# Candida albicans YHM2 – Mitochondrial thiamine pyrophosphate carrier 1

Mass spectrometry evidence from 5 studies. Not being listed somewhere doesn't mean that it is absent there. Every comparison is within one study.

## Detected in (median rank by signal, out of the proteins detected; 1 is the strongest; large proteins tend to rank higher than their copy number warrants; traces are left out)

- cultured cells | rank 1400 of 3600 (3 studies, 1300 to 1600)
- bone marrow-derived macrophages (Mus musculus with Candida albicans) | rank 3400 of 9300 (1 study)

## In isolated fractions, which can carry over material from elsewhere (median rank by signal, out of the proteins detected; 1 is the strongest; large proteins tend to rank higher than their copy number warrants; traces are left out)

- cultured cells, mitochondria | rank 360 of 2000 (1 study)